# Myh9 (Myosin-9), Rattus norvegicus

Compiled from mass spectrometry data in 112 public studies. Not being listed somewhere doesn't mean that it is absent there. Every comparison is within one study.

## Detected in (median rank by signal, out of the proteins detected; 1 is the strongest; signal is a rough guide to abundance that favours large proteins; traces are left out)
• biotube graft	rank 3 of 1600 (1 study)
• cardiac fibroblasts	rank 6 of 2800 (1 study)
• R28 cells	rank 8 of 4200 (1 study)
• astrocytes	rank 7 of 2200 (2 studies, 6 to 8)
• neurointermediate lobe of pituitary	rank 13 of 7000 (1 study)
• Sertoli cells	rank 12 of 4400 (1 study)
• cardiomyocyte-neuron co-culture	rank 9 of 2500 (1 study)
• liver microtissues	rank 6 of 880 (1 study)
• spleen	rank 13 of 2600 (1 study)
• oligodendrocyte precursor cells	rank 22 of 3400 (1 study)
• INS-1 cells	rank 28 of 5000 (1 study)
• lung	rank 29 of 5100 (3 studies, 10 to 230)
• bone marrow mesenchymal stromal cells	rank 43 of 7300 (1 study)
• skin	rank 18 of 780 (1 study)
• INS-1 832/13 cells	rank 39 of 3200 (1 study)
• glomerulus	rank 54 of 6200 (1 study)
• heart primordium	rank 72 of 7200 (1 study)
• colon	rank 37 of 1800 (1 study)
• C6 cells	rank 28 of 1100 (2 studies, 25 to 32)
• blood	rank 34 of 1400 (1 study)
• primitive heart tube	rank 100 of 7100 (1 study)
• prostate	rank 76 of 3900 (1 study)
• lateral septum	rank 91 of 3800 (1 study)
• NR8383 cells	rank 96 of 3700 (2 studies, 52 to 140)
• thymus	rank 110 of 3800 (1 study)
• NR8383 macrophages	rank 66 of 1300 (1 study)
• cardiomyocytes	rank 120 of 3000 (3 studies, 12 to 290)
• RCS cells	rank 120 of 3400 (1 study)
• kidney	rank 160 of 4000 (6 studies, 62 to 250)
• PC12 cells	rank 150 of 3600 (3 studies, 40 to 320)
• INS-1E cells	rank 210 of 6300 (2 studies, 14 to 400)
• heart ventricle	rank 130 of 2100 (1 study)
• liver	rank 170 of 3300 (13 studies, middle half 85 to 320)
• kidney tubules	rank 240 of 5900 (1 study)
• medial prefrontal cortex	rank 210 of 4500 (1 study)
• cochlea	rank 150 of 2000 (1 study)
• submandibular gland	rank 240 of 4700 (1 study)
• periodontal ligament	rank 51 of 190 (1 study)
• skeletal muscle	rank 270 of 2600 (2 studies, 230 to 310)
• cortical neurons	rank 370 of 4700 (1 study)
• ependymal cells	rank 190 of 1100 (1 study)
• tendon	rank 83 of 220 (1 study)
• heart left ventricle	rank 360 of 3300 (5 studies, 52 to 600)
• bronchoalveolar lavage fluid	rank 140 of 470 (1 study)
• heart	rank 300 of 2100 (12 studies, middle half 240 to 580)
• right ventricle	rank 210 of 1000 (1 study)
• cultured neuronal cells	rank 540 of 6300 (1 study)
• trigeminal ganglion	rank 500 of 4800 (1 study)
• hippocampus	rank 490 of 4200 (10 studies, middle half 300 to 650)
• testis	rank 450 of 3000 (4 studies, 390 to 610)
• primary hepatocytes	rank 390 of 2200 (1 study)
• plantaris muscle	rank 280 of 1100 (1 study)
• medial amygdala	rank 590 of 4500 (1 study)
• atrial cardiomyocytes	rank 590 of 4400 (1 study)
• spermatids	rank 670 of 4200 (1 study)
• neocortex	rank 610 of 3300 (1 study)
• nucleus accumbens	rank 850 of 5900 (2 studies, 350 to 1400)
• cerebellar white matter	rank 790 of 4900 (1 study)
• cerebellum molecular layer	rank 840 of 5100 (1 study)
• muscle	rank 450 of 1400 (1 study)
• spermatocytes	rank 830 of 4300 (1 study)
• cerebral cortex	rank 840 of 3900 (1 study)
• brain	rank 820 of 2800 (7 studies, 560 to 1100)
• urine	rank 730 of 1900 (1 study)
• spinal cord	rank 1400 of 5500 (4 studies, 800 to 3200)
• spinal dorsal horn	rank 810 of 1700 (1 study)
• frontal cortex	rank 1800 of 5800 (2 studies, 350 to 3200)
• ovary	rank 1200 of 2400 (1 study)

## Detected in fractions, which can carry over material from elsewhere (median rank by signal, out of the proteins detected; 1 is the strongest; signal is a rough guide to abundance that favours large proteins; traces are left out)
• L6 myoblasts, membranes	rank 8 of 6200 (1 study)
• spleen, extracellular matrix extract	rank 5 of 480 (1 study)
• cardiomyocytes, membranes and myofilaments	rank 17 of 1500 (1 study)
• right ventricle, mitochondria	rank 42 of 2500 (1 study)
• INS-1E cells, cytoplasm	rank 87 of 6800 (1 study)
• precision-cut lung slices, culture medium	rank 16 of 220 (1 study)
• PC12 cells, culture medium	rank 48 of 1600 (2 studies, 42 to 53)
• C6 cells, culture medium	rank 100 of 630 (1 study)
• NR8383 macrophages, culture medium	rank 110 of 540 (1 study)
• NR8383 cells, culture medium	rank 110 of 450 (1 study)
• frontal cortex, synaptosomes	rank 450 of 6700 (1 study)
• kidney, mitochondria	rank 160 of 810 (1 study)
• heart, mitochondria	rank 170 of 790 (1 study)
• cultured neuronal cells, culture medium	rank 400 of 2900 (1 study)
• spermatids, manchette	rank 350 of 1700 (1 study)
• liver, microsomes	rank 710 of 5400 (1 study)
• hippocampus, synaptoneurosomes	rank 740 of 3800 (1 study)
• INS-1E cells, membranes	rank 1600 of 9300 (1 study)
• INS-1E cells, nucleus	rank 1700 of 9300 (1 study)

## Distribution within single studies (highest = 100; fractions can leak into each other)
• spleen 100, lung 77, kidney 40, liver 33, down to brain 5
• lung 100, kidney 42, skeletal muscle 21, testis 8
• lung 100, kidney 37, skeletal muscle 29, testis 10
• kidney 100, liver 76, brain 29, testis 26
• fractions of INS-1E cells: cytoplasm 100, whole 18, nucleus 4, membranes 3

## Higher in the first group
• MCAO with 14 days reperfusion vs sham — right cerebral cortex of adult rats — 1.7× (n=4)
• myocardial infarction vs sham operation, 15 days after operation — heart tissue of rats — 2.2× (n=3)
• 15 days vs day of myocardial infarction, untreated — heart tissue of rats — 1.5× (n=3)
• 4 h after 13.5 min ischemia-reperfusion vs early time point, without preconditioning — left ventricular myocardium of adult male Sprague-Dawley rats — 1.3× (n=8)

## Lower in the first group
• 7-day myotubes vs undifferentiated myoblasts — membrane-enriched fraction of rat L6 myoblast cell line differentiated into myotubes — 1.6× (n=3)
• 3 h after oleic acid vs before treatment — lung tissue of rats — 1.7× (n=3)
• 6 days of differentiation vs undifferentiated — primary oligodendrocyte precursor cells from neonatal rat cortex, differentiated in culture — 1.6× (n=2)
• Torin1 vs untreated, wild type — rat RCS chondrosarcoma cells — 1.6× (n=4)
• Torin1 vs untreated, Fam134a knockout — rat RCS chondrosarcoma cells — 1.5× (n=4)
• Torin1 vs untreated, Fam134a/b/c triple knockout — rat RCS chondrosarcoma cells — 2.1× (n=4)
• Torin1 vs untreated, Tex264 knockout — rat RCS chondrosarcoma cells — 1.8× (n=4)

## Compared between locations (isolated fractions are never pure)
• brain vs liver — Rattus norvegicus — 2.9× lower (n=3)
• C6 glioma cells vs astrocytes — Rattus norvegicus — 2.2× lower (n=11)
• cytoplasm vs total lysate — Rattus norvegicus INS-1E cells — 3.9× higher (n=3)
• membrane fraction vs total lysate — Rattus norvegicus INS-1E cells — 6.5× lower (n=3)
• nucleus vs total lysate — Rattus norvegicus INS-1E cells — 4.7× lower (n=3)
• tubules vs glomeruli, after ex vivo perifusion — Rattus norvegicus — 2.8× lower (n=3)
• liver vs brain — Rattus norvegicus — 5.8× higher (n=8, technical repeats)
• lung vs kidney — Rattus norvegicus — 2.2× higher (n=4)
• skeletal muscle vs liver, both fresh frozen — Rattus norvegicus — 3.8× lower (n=4)
• leg muscle vs kidney — Rattus norvegicus — 1.8× lower (n=4)
• testis vs liver, both fresh frozen — Rattus norvegicus — 4.7× lower (n=4)
• testis vs kidney — Rattus norvegicus — 3.7× lower (n=4)